Title: MWF20.9 (AT5g43400/MWF20_9) in Arabidopsis thaliana

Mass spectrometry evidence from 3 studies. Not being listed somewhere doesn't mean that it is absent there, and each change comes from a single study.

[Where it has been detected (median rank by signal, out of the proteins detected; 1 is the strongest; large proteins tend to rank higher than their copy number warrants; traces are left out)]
  seed	rank 3200 of 7800 (1 study)
  whole plant	rank 6900 of 10000 (1 study)

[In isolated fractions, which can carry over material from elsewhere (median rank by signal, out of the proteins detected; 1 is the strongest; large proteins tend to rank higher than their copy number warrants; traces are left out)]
  seed, polysomes	rank 1900 of 6400 (1 study)

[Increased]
  imbibed (48 h) vs freshly harvested seeds, polysomal fraction — seeds of Arabidopsis thaliana accession Col-0 — 4.3× (n=3)